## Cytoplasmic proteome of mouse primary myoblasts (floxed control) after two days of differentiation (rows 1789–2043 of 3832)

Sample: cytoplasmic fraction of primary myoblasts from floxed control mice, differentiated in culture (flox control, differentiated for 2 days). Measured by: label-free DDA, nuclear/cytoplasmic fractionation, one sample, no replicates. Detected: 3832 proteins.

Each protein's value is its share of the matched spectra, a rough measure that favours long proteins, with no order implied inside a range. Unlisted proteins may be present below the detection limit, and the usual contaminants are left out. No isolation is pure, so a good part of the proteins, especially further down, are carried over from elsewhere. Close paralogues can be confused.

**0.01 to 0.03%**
- Abcb7 [known location: mitochondrion]
- Acp6 [known location: mitochondrion]
- Acy1 [known location: cytoplasm]
- Adam9 [known location: cell membrane]
- Add1 [known location: cytoplasm and cytoskeleton]
- Afdn [known location: cell junction and adherens junction]
- Amdhd2
- Anapc1
- Anapc5 [known location: nucleus and cytoplasm]
- Ankrd44
- Ano10 [known location: cell membrane]
- Apaf1 [known location: cytoplasm]
- Arhgef12 [known location: cytoplasm and membrane]
- Arhgef17
- Arl3 [known location: Golgi and cytoplasm]
- Armc8 [known location: nucleus and cytoplasm]
- Arsa [known location: endoplasmic reticulum and lysosome]
- Atg7 [known location: cytoplasm and preautophagosomal structure]
- Atox1
- Atp6v0d1 [known location: membrane and lysosome]
- Atxn2 [known location: cytoplasm]
- Babam2 [known location: cytoplasm and nucleus]
- Bcs1l [known location: mitochondrion]
- Bles03
- Bphl [known location: mitochondrion]
- Btf3l4
- Camk2g [known location: sarcoplasmic reticulum membrane]
- Caprin1 [known location: cytoplasm and cytoplasmic ribonucleoprotein granule]
- Cc2d1b [known location: nucleus]
- Ccdc90b [known location: mitochondrion]
- Ccn2 [known location: secreted and extracellular space]
- Clasp2 [known location: cytoplasm and cytoskeleton]
- Clcc1 [known location: endoplasmic reticulum]
- Cnpy3 [known location: endoplasmic reticulum]
- Cog8 [known location: Golgi]
- Col15a1 [known location: secreted and extracellular space]
- Col18a1 [known location: secreted and extracellular space]
- Commd2 [known location: cytoplasm]
- Commd8 [known location: cytoplasm and nucleus]
- Coq8a [known location: mitochondrion]
- Cox6b1 [known location: mitochondrion]
- Creld1 [known location: membrane]
- Crkl
- Crlf3 [known location: cytoplasm]
- Csad
- Csrp1 [known location: nucleus]
- Cyb5b [known location: mitochondrion]
- Ddah2 [known location: cytoplasm and mitochondrion]
- Dhcr24 [known location: endoplasmic reticulum and Golgi]
- Dhrs7 [known location: endoplasmic reticulum]
- Dlgap4 [known location: membrane]
- Eif1ax [known location: cytoplasm]
- Eif2b1 [known location: cytoplasm and cytosol]
- Eif6 [known location: cytoplasm and nucleus]
- Eloc [known location: nucleus]
- Emc8 [known location: endoplasmic reticulum]
- Ephb3 [known location: cell membrane and cell projection]
- Epm2aip1 [known location: endoplasmic reticulum]
- Erbin [known location: cell junction and hemidesmosome]
- Exoc2 [known location: midbody and midbody ring]
- Fabp3 [known location: cytoplasm]
- Faf1 [known location: nucleus]
- Fah
- Fam98a
- Fbxw8 [known location: cytoplasm and perinuclear region]
- Fkbp2 [known location: endoplasmic reticulum]
- Fkbp7 [known location: endoplasmic reticulum]
- Fmr1 [known location: cytoplasm and cytoplasmic ribonucleoprotein granule]
- Ftl1 [known location: cytoplasm and cytoplasmic vesicle]
- Fubp1 [known location: nucleus]
- Fut11 [known location: endoplasmic reticulum]
- Fzd2 [known location: membrane and cell membrane]
- Gbe1
- Gclm
- Gfm2 [known location: mitochondrion]
- Git2
- Gnl1
- Golga1 [known location: Golgi and cytoplasmic vesicle]
- Golim4 [known location: Golgi and endosome membrane]
- Grb2 [known location: nucleus and cytoplasm]
- Grpel1 [known location: mitochondrion]
- Gsdmd [known location: cytoplasm and cytosol]
- Gtpbp1 [known location: cytoplasm]
- Hmox1 [known location: endoplasmic reticulum]
- Hnrnpa1 [known location: nucleus and cytoplasm]
- Hs1bp3
- Hsd17b7 [known location: endoplasmic reticulum]
- Hspa2 [known location: cytoplasm and cytoskeleton]
- Htatip2 [known location: cytoplasm]
- Htt [known location: cytoplasm and nucleus]
- Icln
- Igbp1 [known location: cytoplasm]
- Igf1r [known location: cell membrane]
- Iigp1 [known location: cytoplasm and nucleus]
- Ikbkb [known location: cytoplasm and nucleus]
- Inpp1
- Irgm1 [known location: Golgi and cell membrane]
- Isg15 [known location: cytoplasm and secreted]
- Islr [known location: secreted]
- Isyna1 [known location: cytoplasm]
- Itpa [known location: cytoplasm]
- Jpt2 [known location: cytoplasm and nucleus]
- Kif3a [known location: cytoplasm and cytoskeleton]
- Kpna3 [known location: cytoplasm and nucleus]
- Kpna6 [known location: cytoplasm]
- Kras [known location: cell membrane and endomembrane system]
- Lactb2 [known location: mitochondrion]
- Lamp2 [known location: lysosome and endosome membrane]
- Lamtor2 [known location: late endosome membrane and lysosome]
- Lamtor3 [known location: late endosome membrane]
- Lap3 [known location: cytoplasm]
- Larp4b [known location: cytoplasm and cytosol]
- Lmna [known location: nucleus and nucleoplasm]
- Lmod3 [known location: cytoplasm and myofibril]
- Lsm14a [known location: cytoplasm and p-body]
- Lsm2 [known location: nucleus]
- Ltbp3 [known location: secreted and extracellular space]
- Mapk8 [known location: cytoplasm and nucleus]
- Mecr [known location: mitochondrion]
- Mfn1 [known location: mitochondrion]
- Mob4 [known location: cytoplasm and perinuclear region]
- Mpst [known location: cytoplasm and mitochondrion]
- Mri1 [known location: cytoplasm and nucleus]
- Mrps23 [known location: mitochondrion]
- Mrps27 [known location: cytoplasm and mitochondrion]
- Mrps30 [known location: mitochondrion]
- Mrps5 [known location: mitochondrion]
- Mt1
- Mtch2 [known location: mitochondrion]
- Mtco2 [known location: mitochondrion]
- Mtx1 [known location: mitochondrion]
- Mvk [known location: cytoplasm and peroxisome]
- Mxra7 [known location: membrane]
- Mydgf [known location: secreted and endoplasmic reticulum]
- Myo9b [known location: cytoplasm and cell cortex]
- Nadk2 [known location: mitochondrion]
- Naga [known location: lysosome]
- Ndrg2 [known location: cytoplasm and perinuclear region]
- Ndufb9 [known location: mitochondrion]
- Ndufs3 [known location: mitochondrion]
- Nek7 [known location: nucleus and cytoplasm]
- Nipsnap2 [known location: mitochondrion and cytoplasm]
- Nipsnap3b [known location: cytoplasm and cytosol]
- Npc1 [known location: late endosome membrane and lysosome]
- Nrbp1 [known location: cytoplasm and cell cortex]
- Nup205
- Ociad1 [known location: endosome]
- Osmr [known location: membrane]
- Papola [known location: nucleus]
- Pdcd5
- Pdk3 [known location: mitochondrion]
- Pdlim7 [known location: cytoplasm and cytoskeleton]
- Pex19 [known location: cytoplasm and peroxisome]
- Pfdn5 [known location: nucleus]
- Pfdn6
- Pi4ka [known location: cytoplasm and cell membrane]
- Pik3c3 [known location: midbody and late endosome]
- Plcb4
- Plpbp
- Poglut1 [known location: endoplasmic reticulum]
- Pon2 [known location: membrane]
- Ppp1r2
- Ppp3r1 [known location: cytoplasm and cytosol]
- Prkd2 [known location: cytoplasm and cell membrane]
- Prmt3 [known location: cytoplasm and cytosol]
- Psmd8
- Psmd9
- Psmg1 [known location: cytoplasm and endoplasmic reticulum]
- Psph [known location: cytoplasm and cytosol]
- Pum1 [known location: cytoplasm and p-body]
- Purb [known location: nucleus]
- Pus7 [known location: nucleus]
- Pycr1 [known location: mitochondrion]
- Pycr3 [known location: cytoplasm]
- Q8C3W1 – Uncharacterized protein C1orf198 homolog [known location: cytoplasm]
- Qdpr
- QNG1
- Rab11fip5 [known location: cytoplasm and recycling endosome membrane]
- Rab5b [known location: cell membrane and early endosome membrane]
- Rab9a [known location: cell membrane and endoplasmic reticulum]
- Rabggta
- Rabl6 [known location: nucleus and cytoplasm]
- Rdh14
- Rela [known location: nucleus and cytoplasm]
- Renbp
- Rin1 [known location: cytoplasm and membrane]
- Rnmt [known location: nucleus]
- Rpl14-ps1
- Rpl27a [known location: cytoplasm]
- Rpl28 [known location: cytoplasm]
- Rpl34 [known location: cytoplasm and cytosol]
- Rpl38 [known location: cytoplasm]
- Rps23 [known location: cytoplasm and cytosol]
- Rptor [known location: cytoplasm and lysosome]
- Rras [known location: cell membrane]
- Samm50 [known location: mitochondrion and cytoplasm]
- Sash1 [known location: cytoplasm]
- Sccpdh
- Scrn2
- Sdf2l1 [known location: endoplasmic reticulum]
- Sfxn1 [known location: mitochondrion]
- Shc1 [known location: cytoplasm and cell junction]
- Skic2 [known location: nucleus and cytoplasm]
- Skic8 [known location: nucleus and cytoplasm]
- Slc12a9 [known location: cell membrane and lysosome]
- Slc16a3 [known location: cell membrane and basolateral cell membrane]
- Slc25a10 [known location: mitochondrion]
- Slc29a1 [known location: basolateral cell membrane and apical cell membrane]
- Slc33a1 [known location: endoplasmic reticulum]
- Smc4 [known location: nucleus and cytoplasm]
- Snap23 [known location: cell membrane and synapse]
- Snx27 [known location: early endosome membrane and cytoplasm]
- Sod3 [known location: secreted and extracellular space]
- Sord [known location: mitochondrion and cell projection]
- Spp1 [known location: secreted]
- Sptlc2 [known location: endoplasmic reticulum]
- Stat5b [known location: cytoplasm and nucleus]
- Stim2 [known location: endoplasmic reticulum]
- Stk3 [known location: cytoplasm and nucleus]
- Stoml2 [known location: cell membrane and mitochondrion]
- Stx12 [known location: endosome membrane and Golgi]
- Tacc1 [known location: cytoplasm and nucleus]
- Taco1 [known location: mitochondrion]
- Tbc1d1 [known location: nucleus]
- Tbc1d13 [known location: membrane and cytoplasm]
- Tbcb [known location: cytoplasm and cytoskeleton]
- Tex264 [known location: endoplasmic reticulum and cytoplasmic vesicle]
- Tmed4 [known location: endoplasmic reticulum]
- Tmem59 [known location: late endosome membrane and lysosome]
- Tpd52
- Tpp1 [known location: lysosome and melanosome]
- Trappc12 [known location: endoplasmic reticulum and nucleus]
- Trim16 [known location: cytoplasm]
- Trip10 [known location: cytoplasm and cytoskeleton]
- Tsnax [known location: cytoplasm and perinuclear region]
- Tuba4a [known location: cytoplasm and cytoskeleton]
- Txndc9 [known location: cytoplasm and nucleus]
- Uba5 [known location: cytoplasm and nucleus]
- Ube4a [known location: cytoplasm]
- Ublcp1 [known location: nucleus]
- Ubxn1 [known location: cytoplasm]
- Ubxn6 [known location: cytoplasm and cytosol]
- Uchl3 [known location: cytoplasm]
- Ufd1 [known location: nucleus and cytoplasm]
- Uprt [known location: cytoplasm and nucleus]
- Uqcrb [known location: mitochondrion]
- Urod [known location: cytoplasm and cytosol]
- Usp8 [known location: cytoplasm and nucleus]
- Vdac3 [known location: mitochondrion and membrane]
- Vps50 [known location: recycling endosome and membrane]
- Vti1b [known location: early endosome membrane and late endosome membrane]
- Wdfy1 [known location: early endosome]
- Wdr12 [known location: nucleus and nucleolus]
- Wdr91 [known location: early endosome membrane and late endosome membrane]
- Wls [known location: Golgi and cytoplasmic vesicle membrane]